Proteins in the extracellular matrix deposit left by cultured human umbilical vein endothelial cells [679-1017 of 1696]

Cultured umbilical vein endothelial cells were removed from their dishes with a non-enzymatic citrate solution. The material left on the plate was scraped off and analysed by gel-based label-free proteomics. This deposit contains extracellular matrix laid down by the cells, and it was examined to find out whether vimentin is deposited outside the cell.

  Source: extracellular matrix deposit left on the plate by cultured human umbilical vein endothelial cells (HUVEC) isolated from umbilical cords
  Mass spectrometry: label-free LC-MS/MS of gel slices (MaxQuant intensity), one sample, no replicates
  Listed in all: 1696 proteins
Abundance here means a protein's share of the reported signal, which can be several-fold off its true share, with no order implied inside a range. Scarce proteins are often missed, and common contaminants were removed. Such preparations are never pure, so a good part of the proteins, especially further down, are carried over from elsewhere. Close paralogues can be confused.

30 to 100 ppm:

| gene name | name | annotated in |
| --- | --- | --- |
| AARS1 | Alanine--tRNA ligase, cytoplasmic | cytoplasm and nucleus |
| ABCC1 | Multidrug resistance-associated protein 1 | cell membrane and basolateral cell membrane |
| ABCF2 | ATP-binding cassette sub-family F member 2 |  |
| ABR | Active breakpoint cluster region-related protein | cell projection and dendritic spine |
| ACAT1 | Acetyl-CoA acetyltransferase, mitochondrial | mitochondrion |
| ACO2 | Aconitate hydratase, mitochondrial | mitochondrion |
| ACOT7 | Cytosolic acyl coenzyme A thioester hydrolase | cytoplasm and cytosol |
| ACSL4 | Long-chain-fatty-acid--CoA ligase 4 | mitochondrion and peroxisome |
| ADAM10 | Disintegrin and metalloproteinase domain-containing protein 10 | cell membrane and Golgi |
| ALDH1A3 | Retinaldehyde dehydrogenase 3 | cytoplasm |
| ANXA3 | Annexin A3 |  |
| AP1B1 | AP-1 complex subunit beta-1 | Golgi and cytoplasmic vesicle |
| APEX1 | DNA repair nuclease/redox regulator APEX1 | nucleus and nucleolus |
| ARF6 | ADP-ribosylation factor 6 | cytoplasm and cytosol |
| ARHGAP1 | Rho GTPase-activating protein 1 | cytoplasm |
| ARL8A | ADP-ribosylation factor-like protein 8A | late endosome membrane and lysosome |
| ASPH | Aspartyl/asparaginyl beta-hydroxylase | endoplasmic reticulum and sarcoplasmic reticulum membrane |
| ATIC | Bifunctional purine biosynthesis protein ATIC | cytoplasm and cytosol |
| BAX | Apoptosis regulator BAX | mitochondrion and cytoplasm |
| BLM | RecQ-like DNA helicase BLM | nucleus |
| BLVRA | Biliverdin reductase A | cytoplasm and cytosol |
| BTF3 | Transcription factor BTF3 | cytoplasm and nucleus |
| BZW2 | eIF5-mimic protein 1 | cytoplasm |
| C1QTNF5 | Complement C1q tumor necrosis factor-related protein 5 | secreted |
| CALM1 | Calmodulin |  |
| CALU | Calumenin | endoplasmic reticulum and Golgi |
| CAND1 | Cullin-associated NEDD8-dissociated protein 1 | cytoplasm and nucleus |
| CAT | Catalase | peroxisome |
| CD276 | CD276 antigen | membrane |
| CDC37 | Hsp90 co-chaperone Cdc37 | cytoplasm |
| CDH11 | Cadherin-11 | cell membrane |
| CDH13 | Cadherin-13 | cell membrane and cytoplasm |
| CDH5 | Cadherin-5 | cell junction and adherens junction |
| CEMIP2 | Cell surface hyaluronidase CEMIP2 | cell membrane |
| CHCHD3 | MICOS complex subunit MIC19 | mitochondrion and cytoplasm |
| CMTM6 | CKLF-like MARVEL transmembrane domain-containing protein 6 | cell membrane and early endosome membrane |
| COL1A2 | Collagen alpha-2(I) chain | secreted and extracellular space |
| COL6A3 | Collagen alpha-3(VI) chain | secreted and extracellular space |
| COPB1 | Coatomer subunit beta | cytoplasm and Golgi |
| CORO1B | Coronin-1B | cytoplasm and cytoskeleton |
| CRIP2 | Cysteine-rich protein 2 |  |
| CSDE1 | Cold shock domain-containing protein E1 | cytoplasm and stress granule |
| CSK | Tyrosine-protein kinase CSK | cytoplasm and cell membrane |
| CSTF3 | Cleavage stimulation factor subunit 3 | nucleus |
| CTSZ | Cathepsin Z | lysosome |
| CXCL8 | Interleukin-8 | secreted |
| CYB5R1 | NADH-cytochrome b5 reductase 1 | membrane |
| CYBRD1 | Plasma membrane ascorbate-dependent reductase CYBRD1 | cell membrane and apical cell membrane |
| DDX19A/DDX19B | ATP-dependent RNA helicase DDX19A | cytoplasm and nucleus |
| DDX5 | Probable ATP-dependent RNA helicase DDX5 | nucleus and nucleolus |
| DHCR7 | 7-dehydrocholesterol reductase | endoplasmic reticulum |
| DHX15 | ATP-dependent RNA helicase DHX15 | nucleus and nucleolus |
| DKK1 | Dickkopf-related protein 1 | secreted |
| DNAJB4 | DnaJ homolog subfamily B member 4 | cytoplasm and cell membrane |
| DNMT1 | DNA (cytosine-5)-methyltransferase 1 | nucleus |
| DPYSL2 | Dihydropyrimidinase-related protein 2 | cytoplasm and cytosol |
| DTYMK | Thymidylate kinase |  |
| ECHS1 | Enoyl-CoA hydratase, mitochondrial | mitochondrion |
| ECI2 | Enoyl-CoA delta isomerase 2 | mitochondrion and peroxisome |
| ECM1 | Extracellular matrix protein 1 | secreted and extracellular space |
| EEA1 | Early endosome antigen 1 | cytoplasm and early endosome membrane |
| EEF1B2 | Elongation factor 1-beta |  |
| EIF2S2 | Eukaryotic translation initiation factor 2 subunit 2 | cytoplasm and cytosol |
| EIF3D | Eukaryotic translation initiation factor 3 subunit D | cytoplasm |
| EIF3F | Eukaryotic translation initiation factor 3 subunit F | cytoplasm |
| EIF4E | Eukaryotic translation initiation factor 4E | cytoplasm and p-body |
| EIF4G1 | Eukaryotic translation initiation factor 4 gamma 1 | cytoplasm and nucleus |
| EIF6 | Eukaryotic translation initiation factor 6 | cytoplasm and nucleus |
| ELAVL1 | ELAV-like protein 1 | cytoplasm and nucleus |
| ELOB | Elongin-B | nucleus |
| EMC7 | Endoplasmic reticulum membrane protein complex subunit 7 | endoplasmic reticulum |
| EPHX1 | Epoxide hydrolase 1 | microsome membrane and endoplasmic reticulum |
| ERLIN1 | Erlin-1 | endoplasmic reticulum |
| ERP44 | Endoplasmic reticulum resident protein 44 | endoplasmic reticulum |
| ESD | S-formylglutathione hydrolase | cytoplasm and cytoplasmic vesicle |
| ESYT2 | Extended synaptotagmin-2 | cell membrane and endoplasmic reticulum |
| ETF1 | Eukaryotic peptide chain release factor subunit 1 | cytoplasm |
| ETFA | Electron transfer flavoprotein subunit alpha, mitochondrial | mitochondrion |
| F13A1 | Coagulation factor XIII A chain | cytoplasm and secreted |
| FARSB | Phenylalanine--tRNA ligase beta subunit | cytoplasm |
| FHL3 | Four and a half LIM domains protein 3 | nucleus and cytoplasm |
| FKBP10 | Peptidyl-prolyl cis-trans isomerase FKBP10 | endoplasmic reticulum |
| FKBP4 | Peptidyl-prolyl cis-trans isomerase FKBP4 | cytoplasm and cytosol |
| FLOT1 | Flotillin-1 | cell membrane and endosome |
| FSTL3 | Follistatin-related protein 3 | secreted and nucleus |
| FXR1 | RNA-binding protein FXR1 | cytoplasm and cytoplasmic ribonucleoprotein granule |
| GBE1 | 1,4-alpha-glucan-branching enzyme |  |
| GIT1 | ARF GTPase-activating protein GIT1 | cytoplasm and synapse |
| GLRX3 | Glutaredoxin-3 | cytoplasm and cytosol |
| GLS | Glutaminase kidney isoform, mitochondrial | mitochondrion and cytoplasm |
| GLUD1/GLUD2 | Glutamate dehydrogenase 1, mitochondrial | mitochondrion and endoplasmic reticulum |
| GPRC5A | Retinoic acid-induced protein 3 | cell membrane and cytoplasmic vesicle membrane |
| GPX1 | Glutathione peroxidase 1 | cytoplasm and mitochondrion |
| GSPT1/GSPT2 | Eukaryotic peptide chain release factor GTP-binding subunit ERF3A |  |
| GSR | Glutathione reductase, mitochondrial | mitochondrion and cytoplasm |
| GSTK1 | Glutathione S-transferase kappa 1 | peroxisome |
| H1-5 | Histone H1.5 | nucleus and chromosome |
| HACD3 | Very-long-chain (3R)-3-hydroxyacyl-CoA dehydratase 3 | endoplasmic reticulum |
| HADH | Hydroxyacyl-coenzyme A dehydrogenase, mitochondrial | mitochondrion |
| HLA-B | HLA class I histocompatibility antigen, B alpha chain | cell membrane and endoplasmic reticulum |
| HMCN1 | Hemicentin-1 | secreted and extracellular space |
| HMOX2 | Heme oxygenase 2 | microsome membrane and endoplasmic reticulum |
| HNRNPF | Heterogeneous nuclear ribonucleoprotein F | nucleus and nucleoplasm |
| HNRNPL | Heterogeneous nuclear ribonucleoprotein L | nucleus and nucleoplasm |
| HSD17B12 | Very-long-chain 3-oxoacyl-CoA reductase | endoplasmic reticulum |
| HSD17B4 | Peroxisomal multifunctional enzyme type 2 | peroxisome |
| HSPH1 | Heat shock protein 105 kDa | cytoplasm |
| IFI16 | Gamma-interferon-inducible protein 16 | nucleus and cytoplasm |
| IGF2BP1 | Insulin-like growth factor 2 mRNA-binding protein 1 | nucleus and cytoplasm |
| IGLL5/IGLC1 | Immunoglobulin lambda-like polypeptide 5 | secreted |
| ILF2 | Interleukin enhancer-binding factor 2 | nucleus and nucleolus |
| IMMT | MICOS complex subunit MIC60 | mitochondrion |
| IPO7 | Importin-7 | cytoplasm and nucleus |
| ISG15 | Ubiquitin-like protein ISG15 | cytoplasm and secreted |
| ISYNA1 | Inositol-3-phosphate synthase 1 | cytoplasm |
| JAM3 | Junctional adhesion molecule C | cell membrane and cell junction |
| KRT19 | Keratin, type I cytoskeletal 19 |  |
| LARS1 | Leucine--tRNA ligase, cytoplasmic | cytoplasm |
| LASP1 | LIM and SH3 domain protein 1 | cytoplasm and cell cortex |
| LPCAT2 | Lysophosphatidylcholine acyltransferase 2 | endoplasmic reticulum and Golgi |
| LPP | Lipoma-preferred partner | nucleus and cytoplasm |
| LRG1 | Leucine-rich alpha-2-glycoprotein | secreted |
| LRRC17 | Leucine-rich repeat-containing protein 17 | secreted and extracellular space |
| LYZ | Lysozyme C | secreted |
| M6PR | Cation-dependent mannose-6-phosphate receptor | lysosome |
| MAP1B | Microtubule-associated protein 1B | cytoplasm and cytoskeleton |
| MAP4K4 | Mitogen-activated protein kinase kinase kinase kinase 4 | cytoplasm |
| MAPRE1 | Microtubule-associated protein RP/EB family member 1 | cytoplasm and cytoskeleton |
| MAPRE2 | Microtubule-associated protein RP/EB family member 2 | cytoplasm and cytoskeleton |
| MATR3 | Matrin-3 | nucleus |
| MPDU1 | Mannose-P-dolichol utilization defect 1 protein | membrane |
| MRPL13 | Large ribosomal subunit protein uL13m | mitochondrion |
| MTHFD1 | C-1-tetrahydrofolate synthase, cytoplasmic | cytoplasm |
| MYO5A | Unconventional myosin-Va |  |
| NAA15 | N-alpha-acetyltransferase 15, NatA auxiliary subunit | cytoplasm and nucleus |
| NAGK | N-acetyl-D-glucosamine kinase |  |
| NAMPT | Nicotinamide phosphoribosyltransferase | nucleus and cytoplasm |
| NAP1L1 | Nucleosome assembly protein 1-like 1 | nucleus and melanosome |
| NAPA | Alpha-soluble NSF attachment protein | cell membrane |
| NCKAP1 | Nck-associated protein 1 | cell membrane and cell projection |
| NCSTN | Nicastrin | membrane and cytoplasmic vesicle membrane |
| NDUFA10 | NADH dehydrogenase [ubiquinone] 1 alpha subcomplex subunit 10, mitochondrial | mitochondrion |
| NDUFS1 | NADH-ubiquinone oxidoreductase 75 kDa subunit, mitochondrial | mitochondrion |
| NIBAN2 | Protein Niban 2 | cytoplasm and cytosol |
| NOMO2/NOMO3/NOMO1 | BOS complex subunit NOMO2 | endoplasmic reticulum |
| NONO | Non-POU domain-containing octamer-binding protein | nucleus and nucleolus |
| NRAS | GTPase NRas | cell membrane and Golgi |
| NRP1 | Neuropilin-1 | secreted and mitochondrion |
| NTN4 | Netrin-4 | secreted and extracellular space |
| OAT | Ornithine aminotransferase, mitochondrial | mitochondrion |
| OLA1 | Obg-like ATPase 1 | cytoplasm and nucleus |
| OTUB1 | Ubiquitin thioesterase OTUB1 | cytoplasm |
| PABPC1 | Polyadenylate-binding protein 1 | cytoplasm and stress granule |
| PALM | Paralemmin-1 | cell membrane and cell projection |
| PAPSS1 | Bifunctional 3'-phosphoadenosine 5'-phosphosulfate synthase 1 |  |
| PAPSS2 | Bifunctional 3'-phosphoadenosine 5'-phosphosulfate synthase 2 |  |
| PCMT1 | Protein-L-isoaspartate(D-aspartate) O-methyltransferase | cytoplasm and cytosol |
| PDHB | Pyruvate dehydrogenase E1 component subunit beta, mitochondrial | mitochondrion |
| PEBP1 | Phosphatidylethanolamine-binding protein 1 | cytoplasm |
| PEPD | Xaa-Pro dipeptidase |  |
| PGM2L1 | Glucose 1,6-bisphosphate synthase | cytoplasm and cytosol |
| PICALM | Phosphatidylinositol-binding clathrin assembly protein | cell membrane and membrane |
| PITRM1 | Presequence protease, mitochondrial | mitochondrion |
| PLAUR | Urokinase plasminogen activator surface receptor | cell membrane and cell projection |
| PLCH1 | 1-phosphatidylinositol 4,5-bisphosphate phosphodiesterase eta-1 | cytoplasm and membrane |
| PLIN3 | Perilipin-3 | lipid droplet and endosome membrane |
| PLSCR3 | Phospholipid scramblase 3 | mitochondrion and nucleus |
| PLSCR4 | Phospholipid scramblase 4 | cell membrane and nucleus |
| PLXNA2 | Plexin-A2 | cell membrane |
| PMPCB | Mitochondrial-processing peptidase subunit beta | mitochondrion |
| PPP1CB | Serine/threonine-protein phosphatase PP1-beta catalytic subunit | cytoplasm and nucleus |
| PPP2R2A | Serine/threonine-protein phosphatase 2A 55 kDa regulatory subunit B alpha isoform |  |
| PPP3CC | Serine/threonine-protein phosphatase 2B catalytic subunit gamma isoform | mitochondrion |
| PRAF2 | PRA1 family protein 2 | endosome membrane |
| PRDX3 | Thioredoxin-dependent peroxide reductase, mitochondrial | mitochondrion and cytoplasm |
| PREP | Prolyl endopeptidase | cytoplasm |
| PRKCSH | Glucosidase 2 subunit beta | endoplasmic reticulum |
| PRPF19 | Pre-mRNA-processing factor 19 | nucleus and nucleoplasm |
| PRPF8 | Pre-mRNA-processing-splicing factor 8 | nucleus |
| PRXL2A | Peroxiredoxin-like 2A | cytoplasm and secreted |
| PSIP1 | PC4 and SFRS1-interacting protein | nucleus |
| PSMA3 | Proteasome subunit alpha type-3 | cytoplasm and nucleus |
| PSMA6 | Proteasome subunit alpha type-6 | cytoplasm and nucleus |
| PSMB1 | Proteasome subunit beta type-1 | cytoplasm and nucleus |
| PSMB5 | Proteasome subunit beta type-5 | cytoplasm and nucleus |
| PSMB6 | Proteasome subunit beta type-6 | cytoplasm and nucleus |
| PSMC6 | 26S proteasome regulatory subunit 10B | cytoplasm and nucleus |
| PSMD6 | 26S proteasome non-ATPase regulatory subunit 6 |  |
| PSMD8 | 26S proteasome non-ATPase regulatory subunit 8 |  |
| PTGES3 | Prostaglandin E synthase 3 | cytoplasm |
| PTGIS | Prostacyclin synthase | endoplasmic reticulum |
| PTPRB | Receptor-type tyrosine-protein phosphatase beta | membrane |
| PTTG1IP | Pituitary tumor-transforming gene 1 protein-interacting protein | membrane and cytoplasm |
| PYGB | Glycogen phosphorylase, brain form |  |
| RAB12 | Ras-related protein Rab-12 | recycling endosome membrane and lysosome |
| RAB13 | Ras-related protein Rab-13 | cell membrane and cytoplasmic vesicle membrane |
| RAB21 | Ras-related protein Rab-21 | endoplasmic reticulum and Golgi |
| RAB22A | Ras-related protein Rab-22A | endosome membrane and cell membrane |
| RAB27A | Ras-related protein Rab-27A | membrane and melanosome |
| RAB3B | Ras-related protein Rab-3B | cell membrane and Golgi |
| RAB8B | Ras-related protein Rab-8B | cell membrane and cytoplasmic vesicle |
| RANGAP1 | Ran GTPase-activating protein 1 | cytoplasm and nucleus |
| RAP1GDS1 | Rap1 GTPase-GDP dissociation stimulator 1 | cytoplasm and cytosol |
| RBM14 | RNA-binding protein 14 | nucleus and nucleolus |
| RCC1 | Regulator of chromosome condensation | nucleus and chromosome |
| RCN1 | Reticulocalbin-1 | endoplasmic reticulum |
| RFTN1 | Raftlin | cell membrane and cytoplasm |
| RPL19 | Large ribosomal subunit protein eL19 | cytoplasm |
| RPL24 | Large ribosomal subunit protein eL24 | cytoplasm |
| RPL26 | Large ribosomal subunit protein uL24 | cytoplasm |
| RPL27 | Large ribosomal subunit protein eL27 | cytoplasm and cytosol |
| RPL30 | Large ribosomal subunit protein eL30 | cytoplasm |
| RPL31 | Large ribosomal subunit protein eL31 | cytoplasm |
| RPL34 | Large ribosomal subunit protein eL34 | cytoplasm and cytosol |
| RPS25 | Small ribosomal subunit protein eS25 | cytoplasm |
| RPS27 | Small ribosomal subunit protein eS27 | cytoplasm and nucleus |
| RUVBL1 | RuvB-like 1 | nucleus and nucleoplasm |
| S100A8 | Protein S100-A8 | secreted and cytoplasm |
| S100A9 | Protein S100-A9 | secreted and cytoplasm |
| SACM1L | Phosphatidylinositol-3-phosphatase SAC1 | endoplasmic reticulum and Golgi |
| SCAMP3 | Secretory carrier-associated membrane protein 3 | membrane |
| SCP2 | Sterol carrier protein 2 | peroxisome and cytoplasm |
| SDF4 | 45 kDa calcium-binding protein | Golgi and cytoplasm |
| SEC11A | Signal peptidase complex catalytic subunit SEC11A | endoplasmic reticulum |
| SEC62 | Translocation protein SEC62 | endoplasmic reticulum |
| SEPTIN2 | Septin-2 | cytoplasm and cytoskeleton |
| SERPINB6 | Serpin B6 | cytoplasm |
| SERPING1 | Plasma protease C1 inhibitor | secreted |
| SFN | 14-3-3 protein sigma | cytoplasm and nucleus |
| SFPQ | Splicing factor, proline- and glutamine-rich | nucleus and cytoplasm |
| SFXN3 | Sideroflexin-3 | mitochondrion |
| SLC12A4 | Solute carrier family 12 member 4 | cell membrane |
| SLC38A2 | Sodium-coupled neutral amino acid symporter 2 | cell membrane |
| SLC44A2 | Choline transporter-like protein 2 | cell membrane and mitochondrion |
| SLC7A5 | Large neutral amino acids transporter small subunit 1 | apical cell membrane and cell membrane |
| SNRPD2 | Small nuclear ribonucleoprotein Sm D2 | cytoplasm and cytosol |
| SPCS2 | Signal peptidase complex subunit 2 | endoplasmic reticulum |
| SRP54 | Signal recognition particle subunit SRP54 | nucleus and cytoplasm |
| SRP68 | Signal recognition particle subunit SRP68 | cytoplasm and nucleus |
| SRP72 | Signal recognition particle subunit SRP72 | cytoplasm and endoplasmic reticulum |
| SRPX2 | Sushi repeat-containing protein SRPX2 | secreted and cytoplasm |
| SSB | Lupus La protein | nucleus |
| STAT3 | Signal transducer and activator of transcription 3 | cytoplasm and nucleus |
| STMN1 | Stathmin | cytoplasm and cytoskeleton |
| STX4 | Syntaxin-4 | cell membrane and cell projection |
| STXBP3 | Syntaxin-binding protein 3 | cytoplasm and cytosol |
| SUCLG1 | Succinate--CoA ligase [ADP/GDP-forming] subunit alpha, mitochondrial | mitochondrion |
| SUGT1 | Protein SGT1 homolog | cytoplasm and nucleus |
| SULT1B1 | Sulfotransferase 1B1 | cytoplasm |
| SURF4 | Surfeit locus protein 4 | endoplasmic reticulum and Golgi |
| SYNJ2BP | Synaptojanin-2-binding protein | mitochondrion |
| SYPL1 | Synaptophysin-like protein 1 | cytoplasmic vesicle membrane and melanosome |
| TGFB2 | Transforming growth factor beta-2 proprotein | secreted and extracellular space |
| TINAGL1 | Tubulointerstitial nephritis antigen-like | secreted |
| TMED4 | Transmembrane emp24 domain-containing protein 4 | endoplasmic reticulum |
| TMED7/TICAM2 | Transmembrane emp24 domain-containing protein 7 | endoplasmic reticulum and Golgi |
| TMEM30A | Cell cycle control protein 50A | membrane and cell membrane |
| TMEM33 | Transmembrane protein 33 | endoplasmic reticulum and melanosome |
| TMPO | Lamina-associated polypeptide 2, isoform alpha | nucleus and chromosome |
| TMX3 | Protein disulfide-isomerase TMX3 | endoplasmic reticulum |
| TNFRSF10B | Tumor necrosis factor receptor superfamily member 10B | membrane |
| TNPO1 | Transportin-1 | cytoplasm and nucleus |
| TOMM22 | Mitochondrial import receptor subunit TOM22 homolog | mitochondrion |
| TPM1 | Tropomyosin alpha-1 chain | cytoplasm and cytoskeleton |
| TRAM1 | Translocating chain-associated membrane protein 1 | endoplasmic reticulum |
| TRIM25 | E3 ubiquitin/ISG15 ligase TRIM25 | cytoplasm and stress granule |
| TRIP6 | Thyroid receptor-interacting protein 6 | cytoplasm and cytoskeleton |
| TSPAN8 | Tetraspanin-8 | cell membrane |
| TSPO | Translocator protein | mitochondrion |
| TXNRD1 | Thioredoxin reductase 1, cytoplasmic | cytoplasm and nucleus |
| UBE2K | Ubiquitin-conjugating enzyme E2 K | cytoplasm |
| UBE2V1 | Ubiquitin-conjugating enzyme E2 variant 1 | nucleus |
| UGGT1 | UDP-glucose:glycoprotein glucosyltransferase 1 | endoplasmic reticulum |
| UNC45A | Protein unc-45 homolog A | cytoplasm and perinuclear region |
| UQCRC2 | Cytochrome b-c1 complex subunit 2, mitochondrial | mitochondrion |
| USP5 | Ubiquitin carboxyl-terminal hydrolase 5 | cytoplasm and stress granule |
| UTRN | Utrophin | postsynaptic cell membrane and cytoplasm |
| VAMP2 | Vesicle-associated membrane protein 2 | cytoplasmic vesicle and secretory vesicle |
| VAMP3 | Vesicle-associated membrane protein 3 | early endosome membrane and recycling endosome membrane |
| VAMP7 | Vesicle-associated membrane protein 7 | cytoplasmic vesicle and secretory vesicle membrane |
| VASP | Vasodilator-stimulated phosphoprotein | cytoplasm and cytoskeleton |
| WARS1 | Tryptophan--tRNA ligase, cytoplasmic | cytoplasm |
| YARS1 | Tyrosine--tRNA ligase, cytoplasmic | cytoplasm and nucleus |

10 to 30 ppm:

| gene name | protein | annotated in |
| --- | --- | --- |
| A1BG | Alpha-1B-glycoprotein | secreted |
| AKAP12 | A-kinase anchor protein 12 | cytoplasm and cell cortex |
| AKR1B1 | Aldo-keto reductase family 1 member B1 | cytoplasm |
| ALDH2 | Aldehyde dehydrogenase, mitochondrial | mitochondrion |
| APEH | Acylamino-acid-releasing enzyme | cytoplasm |
| ARHGEF7 | Rho guanine nucleotide exchange factor 7 | cell junction and focal adhesion |
| ATP6V0D1 | V-type proton ATPase subunit d 1 | membrane and lysosome |
| BNIP1 | Vesicle transport protein SEC20 | endoplasmic reticulum and mitochondrion |
| BPNT2 | Golgi-resident adenosine 3',5'-bisphosphate 3'-phosphatase | Golgi |
| BTN2A1 | Butyrophilin subfamily 2 member A1 | membrane |
| CBR1 | Carbonyl reductase [NADPH] 1 | cytoplasm |
| CBR3 | Carbonyl reductase [NADPH] 3 | cytoplasm |
| DYNLL1 | Dynein light chain 1, cytoplasmic | cytoplasm and cytoskeleton |
| EMC1 | ER membrane protein complex subunit 1 | endoplasmic reticulum |
| EMC6 | ER membrane protein complex subunit 6 | endoplasmic reticulum |
| FBLN2 | Fibulin-2 | secreted and extracellular space |
| FHL1 | Four and a half LIM domains protein 1 | cytoplasm and nucleus |
| G3BP2 | Ras GTPase-activating protein-binding protein 2 | cytoplasm and stress granule |
| GART | Trifunctional purine biosynthetic protein adenosine-3 |  |
| GET3 | ATPase GET3 | cytoplasm and endoplasmic reticulum |
| HSPA13 | Heat shock 70 kDa protein 13 | microsome and endoplasmic reticulum |
| ILF3 | Interleukin enhancer-binding factor 3 | nucleus and nucleolus |
| LCP1 | Plastin-2 | cytoplasm and cytoskeleton |
| LHFPL2 | LHFPL tetraspan subfamily member 2 protein | membrane |
| LMNB2 | Lamin-B2 | nucleus |
| LONP1 | Lon protease homolog, mitochondrial | mitochondrion |
| LRRC8A | Volume-regulated anion channel subunit LRRC8A | cell membrane and lysosome |
| LTA4H | Leukotriene A-4 hydrolase | cytoplasm |
| MX1 | Interferon-induced GTP-binding protein Mx1 | cytoplasm and endoplasmic reticulum |
| NARS1 | Asparagine--tRNA ligase, cytoplasmic | cytoplasm |
| NCLN | BOS complex subunit NCLN | endoplasmic reticulum |
| NDUFS2 | NADH dehydrogenase [ubiquinone] iron-sulfur protein 2, mitochondrial | mitochondrion |
| NDUFV1 | NADH dehydrogenase [ubiquinone] flavoprotein 1, mitochondrial | mitochondrion |
| PAICS | Bifunctional phosphoribosylaminoimidazole carboxylase/phosphoribosylaminoimidazole succinocarboxamide synthetase |  |
| PAK2 | Serine/threonine-protein kinase PAK 2 | cytoplasm and nucleus |
| PARK7 | Parkinson disease protein 7 | cell membrane and cytoplasm |
| PFKL | ATP-dependent 6-phosphofructokinase, liver type | cytoplasm |
| PON2 | Serum paraoxonase/arylesterase 2 | membrane |
| PSMD12 | 26S proteasome non-ATPase regulatory subunit 12 |  |
| PSMD4 | 26S proteasome non-ATPase regulatory subunit 4 |  |
| RAB5B | Ras-related protein Rab-5B | cell membrane and early endosome membrane |
| RHOJ | Rho-related GTP-binding protein RhoJ | cell membrane |
| RPL35 | Large ribosomal subunit protein uL29 | cytoplasm |
| RPL36AL/RPL36A | Ribosomal protein eL42-like | cytoplasm |
| RPLP2 | Large ribosomal subunit protein P2 |  |
| SKP1 | S-phase kinase-associated protein 1 |  |
| SUCLG2 | Succinate--CoA ligase [GDP-forming] subunit beta, mitochondrial | mitochondrion |
| TALDO1 | Transaldolase | nucleus and cytoplasm |
| TBCB | Tubulin-folding cofactor B | cytoplasm and cytoskeleton |
| TGFB1 | Transforming growth factor beta-1 proprotein | secreted and extracellular space |
| TMCO1 | Calcium load-activated calcium channel | endoplasmic reticulum and Golgi |
| TSPAN6 | Tetraspanin-6 | membrane |
| TXNL1 | Thioredoxin-like protein 1 | cytoplasm and nucleus |
| UBE2M | NEDD8-conjugating enzyme Ubc12 |  |
| VDAC3 | Non-selective voltage-gated ion channel VDAC3 | mitochondrion and membrane |
| WDR41 | WD repeat domain 41 |  |